Aifm3 – Apoptosis-inducing factor 3 in Rattus norvegicus

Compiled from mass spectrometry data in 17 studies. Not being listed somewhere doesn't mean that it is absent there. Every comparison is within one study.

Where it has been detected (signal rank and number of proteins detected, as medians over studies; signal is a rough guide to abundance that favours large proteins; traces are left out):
cerebellum molecular layer — rank 1100 of 5100 (1 study)
cerebellar white matter — rank 1200 of 4900 (1 study)
frontal cortex — rank 1900 of 5800 (2 studies, 1100 to 2600)
brain — rank 2000 of 6100 (2 studies, 1400 to 2500)
medial amygdala — rank 2000 of 4500 (1 study)
spinal cord — rank 2500 of 6700 (2 studies, 1200 to 3800)
hippocampus — rank 2300 of 4600 (8 studies, middle half 1700 to 2800)
nucleus accumbens — rank 3200 of 5900 (2 studies, 2100 to 4300)
medial prefrontal cortex — rank 2800 of 4500 (1 study)

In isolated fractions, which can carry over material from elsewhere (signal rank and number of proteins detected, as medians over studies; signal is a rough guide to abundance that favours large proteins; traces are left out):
frontal cortex, synaptosomes — rank 760 of 6700 (1 study)